Title: Drosophila melanogaster TRAM Translocating chain-associated membrane protein

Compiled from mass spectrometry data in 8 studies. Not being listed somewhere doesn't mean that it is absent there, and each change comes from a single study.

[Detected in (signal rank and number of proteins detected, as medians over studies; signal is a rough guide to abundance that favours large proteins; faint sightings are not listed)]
  male accessory gland  no. 230 of 1500 (1 study)
  larva  no. 1200 of 5100 (2 studies, 990 to 1500)
  whole body  no. 1400 of 4900 (2 studies, 1200 to 1600)
  midgut  no. 930 of 1400 (1 study)
  head  no. 2600 of 5800 (2 studies, 1500 to 3600)
  prepupa  no. 3800 of 6900 (1 study)

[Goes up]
  Drosophila S2R+ cells | Fl(2)d knockdown vs lacZ control knockdown | 1.8-fold (n=4)

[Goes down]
  fat body of third instar Drosophila melanogaster larvae | POLγ exonuclease-deficient mtDNA mutator vs tamas wild-type control | 1.7-fold (n=4)